Title: AFM, Afamin in Bos taurus

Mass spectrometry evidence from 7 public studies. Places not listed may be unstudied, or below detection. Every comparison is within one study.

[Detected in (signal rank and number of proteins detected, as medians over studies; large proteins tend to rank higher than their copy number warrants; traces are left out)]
blood serum: no. 41 of 400 (1 study)
blood plasma: no. 130 of 220 (2 studies, 120 to 140)
8-12 cell embryo: no. 630 of 1600 (1 study)
4-6 cell embryo: no. 830 of 1600 (1 study)
corpus luteum: no. 1200 of 1700 (1 study)
testis: no. 2600 of 4400 (1 study)

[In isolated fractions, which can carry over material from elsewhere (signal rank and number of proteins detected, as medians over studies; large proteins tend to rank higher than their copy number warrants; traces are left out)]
fetal bovine serum, small extracellular vesicles: no. 32 of 800 (1 study)

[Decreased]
heat inactivation after EV depletion vs heat inactivation before EV depletion [small extracellular vesicles isolated by ultracentrifugation from foetal bovine serum]: 3.5× (n=3)